## Tb927.2.2520 Mitochondrial outer membrane protein porin 2, Trypanosoma brucei

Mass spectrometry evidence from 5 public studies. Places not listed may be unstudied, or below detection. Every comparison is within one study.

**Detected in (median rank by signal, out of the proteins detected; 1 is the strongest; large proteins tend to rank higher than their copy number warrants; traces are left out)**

cultured cells: #120 of 3600 (3 studies, 110 to 230)
bloodstream form: #770 of 3900 (1 study)

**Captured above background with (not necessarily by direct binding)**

anti-GFP pull-downs from cryomilled Trypanosoma brucei cells; TbVPS23 pull-down vs untagged control pull-down: 48-fold (n=2)